Title: Prolactin-induced protein (Sval1) in Mus musculus [Q9D2X6]

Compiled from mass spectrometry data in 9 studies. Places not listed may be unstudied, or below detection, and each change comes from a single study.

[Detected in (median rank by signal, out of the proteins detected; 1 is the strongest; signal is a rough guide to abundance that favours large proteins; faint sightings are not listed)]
  colonic mucus | #540 of 1500 (1 study)
  distal colon | #1500 of 6000 (1 study)
  intestinal epithelial cells | #1600 of 7300 (1 study)
  colon | #1600 of 3400 (5 studies, 760 to 2100)

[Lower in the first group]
  DSS-induced colitis vs healthy control, in colon of adult C57BL/6 mice: 4-fold (n=2)
  wild-type Citrobacter rodentium infection vs uninfected, in intestinal epithelial cells isolated from the colon of mice: 2.4-fold (n=2)